## Pseudomonas putida bkdB – Dihydrolipoamide acetyltransferase component of pyruvate dehydrogenase complex

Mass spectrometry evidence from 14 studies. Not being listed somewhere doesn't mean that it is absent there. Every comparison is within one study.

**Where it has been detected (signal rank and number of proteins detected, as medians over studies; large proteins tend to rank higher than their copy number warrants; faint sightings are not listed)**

  cultured cells — no. 690 of 2100 (11 studies, middle half 440 to 840)

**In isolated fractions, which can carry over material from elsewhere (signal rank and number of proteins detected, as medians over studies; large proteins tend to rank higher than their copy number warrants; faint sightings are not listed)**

  cultured cells, membranes — no. 270 of 2400 (1 study)

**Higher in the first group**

  isoprenol vs no isoprenol — Pseudomonas putida KT2440 strain HGL0496 cultured in M9 glucose medium — 3.8x (n=3)
  isoprenol vs no isoprenol — Pseudomonas putida KT2440 strain HGL0638 cultured in M9 glucose medium — 2.4x (n=3)
  acetate vs glucose as carbon source — Pseudomonas putida KT2440 wild-type strain cultures — 6.4x (n=3)
  0.5 g/L isoprenol vs glucose — Pseudomonas putida KT2440 wild-type cells carrying plasmid pTE518 — 1.7x (n=2)
  1 g/L isoprenol vs glucose — Pseudomonas putida KT2440 wild-type cells carrying plasmid pTE518 — 2.3x (n=2)
  2 g/L isoprenol vs glucose — Pseudomonas putida KT2440 wild-type cells carrying plasmid pTE518 — 2.7x (n=2)
  24 h vs 8 h in deepwell plates — Pseudomonas putida KT2440 engineered strain 2595 — 7.8x (n=3); this study has 3 more such comparisons
  CRISPRi PP_0812+PP_0813+PP_0814 vs control strain — Pseudomonas putida KT2440 CRISPRi strains engineered for isoprenol production — 2x (n=3)
  acetate vs glucose as sole carbon source — rhamnolipid-producing Pseudomonas putida JAG1 (KT2440 derivative) cells grown in M9 mineral medium — 1.6x (n=5)
  gacA E197K and fabB L77P double mutant vs parental strain, both grown in 100 mM acetate — genome-reduced Pseudomonas putida KT2440 SEM1.4 cells grown on acetate minimal medium — 3.5x (n=4)

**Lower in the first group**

  2-aminoethylphosphonate as sole phosphorus source vs low phosphate — membrane-enriched fraction of cultured Pseudomonas putida BIRD-1 ΔaepXVW mutant cells — quantified only in low phosphate (n=3)
  gacA deletion vs parent strain — engineered Pseudomonas putida KT2440 strain 2162 cells — 1.7x (n=4)
  L-malate added to D-alanine vs D-alanine alone — engineered Pseudomonas putida KT2440 strain grown in M9 minimal medium — 2x (n=3)
  CRISPRi PP_0368+PP_0751+PP_4189 vs control strain — Pseudomonas putida KT2440 CRISPRi strains engineered for isoprenol production — 1.8x (n=3)
  CRISPRi PP_0368+PP_0812+PP_0815+PP_2136 vs control strain — Pseudomonas putida KT2440 CRISPRi strains engineered for isoprenol production — 1.9x (n=3)
  CRISPRi PP_0751+PP_4191 vs control strain — Pseudomonas putida KT2440 CRISPRi strains engineered for isoprenol production — 1.6x (n=3)
  0.5 uM PQQ vs DMSO, start-phase culture — Pseudomonas putida KT2440 cells — 3.1x (n=4)
  50 uM PQQ vs DMSO, start-phase culture — Pseudomonas putida KT2440 cells — 3.9x (n=4)